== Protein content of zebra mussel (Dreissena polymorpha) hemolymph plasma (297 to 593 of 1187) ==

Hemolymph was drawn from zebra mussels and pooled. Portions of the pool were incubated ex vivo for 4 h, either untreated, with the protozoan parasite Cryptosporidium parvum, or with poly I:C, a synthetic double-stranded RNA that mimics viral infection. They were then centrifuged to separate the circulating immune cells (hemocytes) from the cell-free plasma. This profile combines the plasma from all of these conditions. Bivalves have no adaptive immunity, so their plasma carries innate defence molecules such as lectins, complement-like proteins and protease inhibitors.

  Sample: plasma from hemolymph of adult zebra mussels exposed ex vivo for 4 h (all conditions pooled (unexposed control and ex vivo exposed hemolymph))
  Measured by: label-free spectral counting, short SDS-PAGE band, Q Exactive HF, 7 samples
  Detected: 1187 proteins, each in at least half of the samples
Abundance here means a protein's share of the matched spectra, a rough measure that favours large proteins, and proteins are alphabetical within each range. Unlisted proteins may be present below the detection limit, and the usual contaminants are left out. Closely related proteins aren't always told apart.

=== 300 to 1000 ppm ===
  Uncharacterized protein (A0A9D4DIP1)
  glutathione transferase (DPMN_000426) [A0A9D4MI44]
  MYG1 (DPMN_000785) [A0A9D4RSG2]
  Ig-like domain-containing protein (DPMN_000996) [A0A9D4RSI9]
  Beta-ureidopropionase (DPMN_001585) [A0A9D4RQZ1]
  Uncharacterized protein (DPMN_001921) [A0A9D4RQR9]
  Proteasome subunit alpha type (DPMN_004024) [A0A9D4RSL6]
  Histidine kinase/HSP90-like ATPase domain-containing protein (DPMN_005153) [A0A9D4MS56]
  Calponin-homology (CH) domain-containing protein (DPMN_006173) [A0A9D4RV60]
  Major vault protein (DPMN_006626) [A0A9D4MRT3]
  Mitogen-activated protein kinase (DPMN_007746) [A0A9D4MWR7]
  Mannosylglycerate hydrolase MGH1-like glycoside hydrolase domain-containing protein (DPMN_008827) [A0A9D4MVV2]
  Uncharacterized protein (DPMN_012306) [A0A9D4N6S4]
  Uncharacterized protein (DPMN_012695) [A0A9D4N6H0]
  UDP-N-acetylglucosamine diphosphorylase (DPMN_012763) [A0A9D4N328]
  Lipoxygenase domain-containing protein (DPMN_013216) [A0A9D4N7C5]
  C1q domain-containing protein (DPMN_013942) [A0A9D4S304]
  Fructose-bisphosphate aldolase (DPMN_014978) [A0A9D4NAD7]
  UspA domain-containing protein (DPMN_016795) [A0A9D4S5V4]
  Uncharacterized protein (DPMN_016832) [A0A9D4NGC9]
  Sema domain-containing protein (DPMN_017319) [A0A9D4S779]
  Glucose-6-phosphate 1-dehydrogenase (DPMN_018013) [A0A9D4NGH1]
  ABC transmembrane type-1 domain-containing protein (DPMN_022706) [A0A9D4NKT4]
  Alpha-macroglobulin-like TED domain-containing protein (DPMN_022714) [A0A9D4NPS0]
  S-adenosylmethionine synthase (DPMN_024154) [A0A9D4RC16]
  Inorganic pyrophosphatase (DPMN_024284) [A0A9D4LPG1]
  glutamate dehydrogenase (DPMN_024306) [A0A9D4LPJ0]
  Uncharacterized protein (DPMN_025889) [A0A9D4LS72]
  Uncharacterized protein (DPMN_026635) [A0A9D4LRI0]
  Sulfatase N-terminal domain-containing protein (DPMN_027439) [A0A9D4RDG2]
  Calreticulin (DPMN_030533) [A0A9D4RI67]
  PDZ and LIM domain protein Zasp (DPMN_030916) [A0A9D4RGT9]
  Cathepsin L (DPMN_031293) [A0A9D4RHW8]
  Uncharacterized protein (DPMN_031327) [A0A9D4RIZ7]
  Uncharacterized protein (DPMN_031694) [A0A9D4RJK0]
  Ankyrin (DPMN_032706) [A0A9D4RKC4]
  S-(hydroxymethyl)glutathione dehydrogenase (DPMN_032745) [A0A9D4M778]
  Calx-beta domain-containing protein (DPMN_033043) [A0A9D4M330]
  Short-chain collagen C4-like (DPMN_034599) [A0A9D4M7T8]
  Uncharacterized protein (DPMN_034736) [A0A9D4M814]
  Aconitate hydratase, mitochondrial (DPMN_035060) [A0A9D4RML8]
  alpha-mannosidase (DPMN_035724) [A0A9D4M9P2]
  Uncharacterized protein (DPMN_037781) [A0A9D4ME16]
  Beta-hexosaminidase (DPMN_038219) [A0A9D4MGN2]
  Uncharacterized protein (DPMN_039097) [A0A9D4RP99]
  Secreted protein (DPMN_039099) [A0A9D4RNV3]
  Uncharacterized protein (DPMN_041665) [A0A9D4HWE7]
  Catalase (DPMN_042143) [A0A9D4HWP6]
  Superoxide dismutase (DPMN_042836) [A0A9D4CZC2]
  Proteasome subunit alpha type (DPMN_044911) [A0A9D4HZ59]
  Uncharacterized protein (DPMN_045065) [A0A9D4I114]
  Uncharacterized protein (DPMN_045243) [A0A9D4D5V9]
  Uncharacterized protein (DPMN_045246) [A0A9D4HZQ6]
  C1q domain-containing protein (DPMN_045756) [A0A9D4D6K5]
  Cadherin domain-containing protein (DPMN_047793) [A0A9D4D9H9]
  EF-hand domain-containing protein (DPMN_051188) [A0A9D4CHF6]
  Uncharacterized protein (DPMN_053199) [A0A9D4HQ08]
  Tyrosine--tRNA ligase (DPMN_053343) [A0A9D4HS36]
  Aldehyde dehydrogenase domain-containing protein (DPMN_053372) [A0A9D4HNS4]
  Transaldolase (DPMN_053772) [A0A9D4HP54]
  ALIX V-shaped domain-containing protein (DPMN_056792) [A0A9D4HTJ0]
  FAD-binding PCMH-type domain-containing protein (DPMN_056899) [A0A9D4HU16]
  Integrin beta (DPMN_058430) [A0A9D4C1R3]
  Uncharacterized protein (DPMN_059123) [A0A9D4C3D2]
  Sushi domain-containing protein (DPMN_061126) [A0A9D4HI63]
  Sushi domain-containing protein (DPMN_063410) [A0A9D4CBD6]
  SRCR domain-containing protein (DPMN_063563) [A0A9D4CBS7]
  Formimidoyltransferase-cyclodeaminase (DPMN_065497) [A0A9D3YTN5]
  EF-hand domain-containing protein (DPMN_067769) [A0A9D3YXX2]
  NADP-dependent oxidoreductase domain-containing protein (DPMN_070776) [A0A9D4BVX2]
  Ig-like domain-containing protein (DPMN_071256) [A0A9D3Z289]
  Glycerol-3-phosphate dehydrogenase (DPMN_078479) [A0A9D4BQ97]
  Glycerol-3-phosphate dehydrogenase (DPMN_078870) [A0A9D3YR99]
  Tubulin beta chain (DPMN_082856) [A0A9D3Y8V0]
  Thioredoxin peroxidase (DPMN_083120) [A0A9D4BHY5]
  CYRIA/CYRIB Rac1 binding domain-containing protein (DPMN_083434) [A0A9D3Y9B9]
  VWFD domain-containing protein (DPMN_083580) [A0A9D3YA56]
  Uncharacterized protein (DPMN_083583) [A0A9D3YCU6]
  Phospholipase B-like (DPMN_083818) [A0A9D4BIT9]
  Tyrosine-protein kinase (DPMN_083913) [A0A9D3Y9P6]
  Uncharacterized protein (DPMN_085239) [A0A9D3YGI0]
  Chitin-binding type-2 domain-containing protein (DPMN_086255) [A0A9D4BL03]
  Dipeptidyl peptidase 3 (DPMN_086530) [A0A9D4QVA4]
  Aldose 1-epimerase (DPMN_086920) [A0A9D4KT75]
  Galectin (DPMN_087445) [A0A9D4KU84]
  C1q domain-containing protein (DPMN_087545) [A0A9D4KSK7]
  SHSP domain-containing protein (DPMN_089062) [A0A9D4KV85]
  Uncharacterized protein (DPMN_091589) [A0A9D4R041]
  Valine--tRNA ligase (DPMN_092184) [A0A9D4R1F4]
  PPM-type phosphatase domain-containing protein (DPMN_093680) [A0A9D4L4B5]
  ADF-H domain-containing protein (DPMN_093835) [A0A9D4R2Y1]
  methylmalonate-semialdehyde dehydrogenase (CoA acylating) (DPMN_094828) [A0A9D4L5R8]
  Cystatin domain-containing protein (DPMN_095017) [A0A9D4L8G9]
  ADF-H domain-containing protein (DPMN_095697) [A0A9D4L6Z7]
  maleylacetoacetate isomerase (DPMN_095973) [A0A9D4L8X0]
  Uncharacterized protein (DPMN_096613) [A0A9D4LA69]
  KY-like immunoglobulin-like domain-containing protein (DPMN_098173) [A0A9D4LD64]
  KY-like immunoglobulin-like domain-containing protein (DPMN_098175) [A0A9D4LBM9]
  Uncharacterized protein (DPMN_099119) [A0A9D4R6A4]
  C-type lectin domain-containing protein (DPMN_099163) [A0A9D4LFZ7]
  C-type lectin domain-containing protein (DPMN_099164) [A0A9D4R706]
  C-type lectin domain-containing protein (DPMN_099175) [A0A9D4R7F3]
  C-type lectin domain-containing protein (DPMN_099188) [A0A9D4LEG5]
  Isocitrate dehydrogenase (DPMN_100112) [A0A9D4R7W7]
  4-hydroxyphenylpyruvate dioxygenase (DPMN_100231) [A0A9D4LGE7]
  C-type lectin domain-containing protein (DPMN_100949) [A0A9D4LK64]
  C-type lectin domain-containing protein (DPMN_100978) [A0A9D4LHW8]
  Adenylosuccinate synthetase (DPMN_101298) [A0A9D4R8Z8]
  T-complex protein 1 subunit delta (DPMN_101754) [A0A9D4LKH8]
  Echinoderm microtubule-associated protein-like 2 (DPMN_101980) [A0A9D4LKE9]
  Omega-crystallin (DPMN_103498) [A0A9D4K2E0]
  Uncharacterized protein (DPMN_104996) [A0A9D4K1J1]
  Uncharacterized protein (DPMN_105043) [A0A9D4HAV9]
  VWFA domain-containing protein (DPMN_105193) [A0A9D4K1N8]
  Uncharacterized protein (DPMN_105942) [A0A9D4QJ72]
  Alpha-galactosidase (DPMN_107322) [A0A9D4K6V2]
  MD-2-related lipid-recognition domain-containing protein (DPMN_108049) [A0A9D4K845]
  histidine--tRNA ligase (DPMN_108081) [A0A9D4K8E4]
  von Willebrand factor A domain-containing protein 5A-like (DPMN_108447) [A0A9D4K8V2]
  Tropomyosin (DPMN_114642) [A0A9D4QRY0]
  Choice-of-anchor I domain-containing protein (DPMN_115196) [A0A9D4KM07]
  Glucosamine-6-phosphate isomerase (DPMN_115620) [A0A9D4QTI7]
  Phosphoglucomutase (DPMN_117174) [A0A9D4KQ52]
  Acetyl-CoA hydrolase (DPMN_118906) [A0A9D4JRH9]
  F-actin-capping protein subunit beta (DPMN_120165) [A0A9D4GMS8]
  FAS1 domain-containing protein (DPMN_120420) [A0A9D4GN94]
  Uncharacterized protein (DPMN_120487) [A0A9D4GJW0]
  Uncharacterized protein (DPMN_120764) [A0A9D4JQG1]
  alpha-L-fucosidase (DPMN_120771) [A0A9D4GP93]
  F-actin-capping protein subunit alpha (DPMN_121042) [A0A9D4GM09]
  mitogen-activated protein kinase (DPMN_122133) [A0A9D4JU70]
  Uncharacterized protein (DPMN_122179) [A0A9D4GP61]
  EF-hand domain-containing protein (DPMN_123039) [A0A9D4GTP7]
  Purine nucleoside phosphorylase (DPMN_126390) [A0A9D4JY33]
  Galectin (DPMN_127219) [A0A9D4H1M0]
  Hypoxia up-regulated protein 1 (DPMN_127647) [A0A9D4GY04]
  Uncharacterized protein (DPMN_128618) [A0A9D4H3H2]
  Obg-like ATPase 1 (DPMN_128752) [A0A9D4H1F8]
  Small monomeric GTPase (DPMN_128980) [A0A9D4H4Y2]
  Nicotinamide phosphoribosyltransferase (DPMN_130006) [A0A9D4H6T9]
  C1q domain-containing protein (DPMN_133673) [A0A9D4JB81]
  Peptidase M3A/M3B catalytic domain-containing protein (DPMN_137529) [A0A9D4G236]
  Counting factor associated protein D (DPMN_137614) [A0A9D4JHU1]
  Omega-crystallin (DPMN_137936) [A0A9D4G6D6]
  C1q domain-containing protein (DPMN_138144) [A0A9D4JFC2]
  TCTP domain-containing protein (DPMN_139283) [A0A9D4G983]
  Uncharacterized protein (DPMN_139757) [A0A9D4G9K4]
  Carboxylic ester hydrolase (DPMN_139790) [A0A9D4G985]
  Uncharacterized protein (DPMN_141142) [A0A9D4JJM3]
  C1q domain-containing protein (DPMN_141377) [A0A9D4G9C8]
  C1q domain-containing protein (DPMN_141410) [A0A9D4G9X7]
  protein-tyrosine-phosphatase (DPMN_144860) [A0A9D4IWY6]
  Uncharacterized protein (DPMN_144867) [A0A9D4F405]
  Fibrinogen C-terminal domain-containing protein (DPMN_145215) [A0A9D4F7Y5]
  Fibrinogen C-terminal domain-containing protein (DPMN_145812) [A0A9D4J1J3]
  Actin (DPMN_146333) [A0A9D4F5N1]
  Piwi (DPMN_150059) [A0A9D4J1P3]
  K Homology domain-containing protein (DPMN_150610) [A0A9D4FE32]
  Glutamine synthetase (DPMN_150788) [A0A9D4J6N6]
  EGF-like domain-containing protein (DPMN_152491) [A0A9D4J7Z3]
  NTR domain-containing protein (DPMN_153652) [A0A9D4FQB4]
  EGF-like domain-containing protein (DPMN_153807) [A0A9D4J994]
  Sulfotransferase domain-containing protein (DPMN_154542) [A0A9D4J975]
  Microtubule-associated protein RP/EB family member 1 (DPMN_155014) [A0A9D4J7I1]
  Fibrinogen C-terminal domain-containing protein (DPMN_157166) [A0A9D4EEY0]
  Uncharacterized protein (DPMN_160274) [A0A9D4IRH2]
  Fumarylacetoacetase (DPMN_162591) [A0A9D4EQU1]
  Fibrinogen C-terminal domain-containing protein (DPMN_165562) [A0A9D4EXU6]
  Chitinase (DPMN_170692) [A0A9D4DZV5]
  GMP reductase (DPMN_171587) [A0A9D4DZE6]
  Uncharacterized protein (DPMN_171593) [A0A9D4E1G3]
  Importin N-terminal domain-containing protein (DPMN_172139) [A0A9D4IFS8]
  Aspartate aminotransferase (DPMN_173417) [A0A9D4E5F0]
  cystathionine gamma-lyase (DPMN_174791) [A0A9D4E7T7]
  Xylose isomerase (DPMN_174955) [A0A9D4E6C1]
  Xaa-Pro dipeptidase (DPMN_175637) [A0A9D4IG83]
  Uncharacterized protein (DPMN_176533) [A0A9D4EAB5]
  Fibrinogen C-terminal domain-containing protein (DPMN_177875) [A0A9D4IJD2]
  Alpha-macroglobulin receptor-binding domain-containing protein (DPMN_178359) [A0A9D4EEW2]
  lysozyme (DPMN_180511) [A0A9D4INB3]
  Uncharacterized protein (DPMN_185006) [A0A9D4DKA0]
  C1q domain-containing protein (DPMN_185271) [A0A9D4DLV8]
  Laminin G domain-containing protein (DPMN_186673) [A0A9D4I9K3]
  Complement component C3 (DPMN_187056) [A0A9D4I8Q4]
  Macroglobulin domain-containing protein (DPMN_187125) [A0A9D4DNF5]
  MD-2-related lipid-recognition domain-containing protein (DPMN_188865) [A0A9D4DSZ5]
  Uncharacterized protein (DPMN_189342) [A0A9D4I9E0]
  C1q domain-containing protein (DPMN_190379) [A0A9D4IAC0]
  C1q domain-containing protein (DPMN_192666) [A0A9D3Y545]
  C1q domain-containing protein (DPMN_192722) [A0A9D4BH43]
  Septin-7 (DPMN_193082) [A0A9D3Y618]

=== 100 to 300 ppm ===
  Histone H4 (DPMN_003386) [A0A9D4BDI8]
  C-factor (DPMN_005165) [A0A9D4MRM7]
  Calponin-homology (CH) domain-containing protein (DPMN_006175) [A0A9D4RUM4]
  Adapter molecule Crk (DPMN_008509) [A0A9D4MV96]
  Actin-related protein 2/3 complex subunit 3 (DPMN_010265) [A0A9D4MYH8]
  Clathrin heavy chain linker core motif domain-containing protein (DPMN_010658) [A0A9D4N2N6]
  Peptidase A1 domain-containing protein (DPMN_011432) [A0A9D4S1U7]
  NADP-dependent oxidoreductase domain-containing protein (DPMN_014309) [A0A9D4S3C2]
  Fructose-bisphosphate aldolase (DPMN_014595) [A0A9D4N9G8]
  GTP-binding nuclear protein (DPMN_015507) [A0A9D4S683]
  Cathepsin B-like cysteine proteinase (DPMN_021154) [A0A9D4SAV5]
  succinate dehydrogenase (DPMN_021450) [A0A9D4NM66]
  Adenylate kinase (DPMN_022635) [A0A9D4NPM8]
  Annexin (DPMN_025094) [A0A9D4LQG7]
  Small ribosomal subunit protein RACK1 (DPMN_025472) [A0A9D4LPD0]
  Small ribosomal subunit protein uS2 (DPMN_026449) [A0A9D4REK5]
  Uncharacterized protein (DPMN_027140) [A0A9D4LU75]
  Growth factor receptor-bound protein 2 (DPMN_030915) [A0A9D4RHJ1]
  Cadherin domain-containing protein (DPMN_035204) [A0A9D4MA46]
  Tubulin polymerization-promoting protein family member 3 (DPMN_035444) [A0A9D4MAK8]
  Peptidase S1 domain-containing protein (DPMN_035488) [A0A9D4M8W1]
  Uncharacterized protein (DPMN_037661) [A0A9D4MBD4]
  Calponin-homology (CH) domain-containing protein (DPMN_044802) [A0A9D4HZ24]
  Cathepsin L (DPMN_046119) [A0A9D4D7B4]
  Fibronectin type III-like domain-containing protein (DPMN_050007) [A0A9D4HLU8]
  MRH domain-containing protein (DPMN_052480) [A0A9D4HRB5]
  V-type proton ATPase subunit E (DPMN_054015) [A0A9D4HSQ5]
  Serpin domain-containing protein (DPMN_055935) [A0A9D4HR26]
  Proteasome subunit beta (DPMN_057576) [A0A9D4HEI1]
  methylmalonyl-CoA mutase (DPMN_058799) [A0A9D4C2V9]
  Uncharacterized protein (DPMN_063415) [A0A9D4HL40]
  Phosphotransferase (DPMN_066707) [A0A9D3YXX0]
  MD-2-related lipid-recognition domain-containing protein (DPMN_073217) [A0A9D4BYM7]
  SRCR domain-containing protein (DPMN_073559) [A0A9D4HDE6]
  Proteasome subunit alpha type (DPMN_075789) [A0A9D3YL62]
  MACPF domain-containing protein (DPMN_076564) [A0A9D3YNB1]
  Uncharacterized protein (DPMN_076850) [A0A9D4BMS3]
  EF-hand domain-containing protein (DPMN_078217) [A0A9D4BQB1]
  Apple domain-containing protein (DPMN_079642) [A0A9D4BQ93]
  Uncharacterized protein (DPMN_083588) [A0A9D3Y9L5]
  PDZ domain-containing protein (DPMN_083918) [A0A9D3Y9V6]
  ATPase AAA-type core domain-containing protein (DPMN_084470) [A0A9D3YDV8]
  Uncharacterized protein (DPMN_085285) [A0A9D3YCG8]
  Peroxiredoxin-5 (DPMN_086553) [A0A9D4KR41]
  Uncharacterized protein (DPMN_087769) [A0A9D4QWG8]
  Uncharacterized protein (DPMN_091825) [A0A9D4L074]
  Elongation factor-1 gamma (DPMN_094530) [A0A9D4L4W7]
  VWFA domain-containing protein (DPMN_096816) [A0A9D4R4U5]
  Uncharacterized protein (DPMN_097179) [A0A9D4LA33]
  non-specific serine/threonine protein kinase (DPMN_097458) [A0A9D4LBT6]
  C1q domain-containing protein (DPMN_101474) [A0A9D4LJE6]
  Uncharacterized protein (DPMN_103552) [A0A9D4HEH7]
  ENPP1-3/EXOG-like endonuclease/phosphodiesterase domain-containing protein (DPMN_104842) [A0A9D4HG39]
  Vitellinogen open beta-sheet domain-containing protein (DPMN_105046) [A0A9D4HE49]
  Calx-beta domain-containing protein (DPMN_106530) [A0A9D4K552]
  Protein kinase domain-containing protein (DPMN_108067) [A0A9D4K8C6]
  glucuronosyl-galactosyl-proteoglycan 4-alpha-N-acetylglucosaminyltransferase (DPMN_109027) [A0A9D4KA07]
  Ferritin (DPMN_109292) [A0A9D4KAD2]
  Peptidyl-prolyl cis-trans isomerase (DPMN_109591) [A0A9D4QN57]
  lysozyme (DPMN_110550) [A0A9D4KC82]
  SUEL-type lectin domain-containing protein (DPMN_111319) [A0A9D4QNP7]
  Proteasome subunit alpha type (DPMN_111490) [A0A9D4KEQ4]
  Peptidyl-prolyl cis-trans isomerase (DPMN_112725) [A0A9D4KH20]
  Uncharacterized protein (DPMN_114153) [A0A9D4KIX5]
  Sema domain-containing protein (DPMN_115823) [A0A9D4QSU3]
  Beta-lactamase-related domain-containing protein (DPMN_117232) [A0A9D4QUP4]
  Acetyl-CoA hydrolase (DPMN_118907) [A0A9D4GI90]
  DJ-1/PfpI domain-containing protein (DPMN_123634) [A0A9D4GQQ4]
  ubiquitinyl hydrolase 1 (DPMN_125927) [A0A9D4GZ72]
  Profilin (DPMN_127941) [A0A9D4H676]
  Netrin module non-TIMP type domain-containing protein (DPMN_128573) [A0A9D4H470]
  Fibrinogen C-terminal domain-containing protein (DPMN_129873) [A0A9D4H9W5]
  Phenylalanyl tRNA synthetase beta chain core domain-containing protein (DPMN_130578) [A0A9D4H7U7]
  Acetyl-coenzyme A carboxylase carboxyl transferase subunit beta domain-containing protein (DPMN_132503) [A0A9D4FW99]
  Uncharacterized protein (DPMN_133661) [A0A9D4FUR4]
  C-type lectin domain-containing protein (DPMN_135408) [A0A9D4G1U8]
  Uncharacterized protein (DPMN_138165) [A0A9D4G6M0]
  Methanethiol oxidase (DPMN_140321) [A0A9D4GA85]
  C1q domain-containing protein (DPMN_143351) [A0A9D4GDI4]
  S-formylglutathione hydrolase (DPMN_143380) [A0A9D4JJM2]
  Uncharacterized protein (DPMN_144284) [A0A9D4GFB3]
  Ig-like domain-containing protein (DPMN_144864) [A0A9D4F2V6]
  Uncharacterized protein (DPMN_145833) [A0A9D4F4T3]
  C3/C5 convertase (DPMN_146188) [A0A9D4F7F5]
  Thioredoxin domain-containing protein (DPMN_148507) [A0A9D4F9Z3]
  alpha-L-fucosidase (DPMN_150075) [A0A9D4J1P8]
  Metalloendopeptidase (DPMN_150155) [A0A9D4FH62]
  Peptidase C1A papain C-terminal domain-containing protein (DPMN_152317) [A0A9D4FH91]
  EGF-like domain-containing protein (DPMN_152553) [A0A9D4J7F9]
  Aminotransferase class I/classII large domain-containing protein (DPMN_152896) [A0A9D4FMR8]
  C3/C5 convertase (DPMN_153623) [A0A9D4J8F0]
  Uncharacterized protein (DPMN_154696) [A0A9D4JAM8]
  Uncharacterized protein (DPMN_158039) [A0A9D4IPF3]
  C1q domain-containing protein (DPMN_162616) [A0A9D4IUK5]
  Uncharacterized protein (DPMN_163188) [A0A9D4IU72]
  Cytosolic purine 5'-nucleotidase (DPMN_164379) [A0A9D4IW24]
  Salivary lipocalin (DPMN_165829) [A0A9D4IX11]
  Proteasome subunit beta (DPMN_171517) [A0A9D4DZV2]
  Peroxidase (DPMN_172076) [A0A9D4E0B5]
  phenylalanine--tRNA ligase (DPMN_177105) [A0A9D4IIQ1]
  Uncharacterized protein (DPMN_181976) [A0A9D4I493]
  Fibrinogen C-terminal domain-containing protein (DPMN_184635) [A0A9D4DJI0]
  C1q domain-containing protein (DPMN_190397) [A0A9D4DU40]
  Integrin alpha third immunoglobulin-like domain-containing protein (DPMN_191444) [A0A9D3Y2B4]
  Alpha-2-macroglobulin bait region domain-containing protein (DPMN_191534) [A0A9D4BED0]
  Heat shock protein 70 (DPMN_194807) [A0A9D4BG43]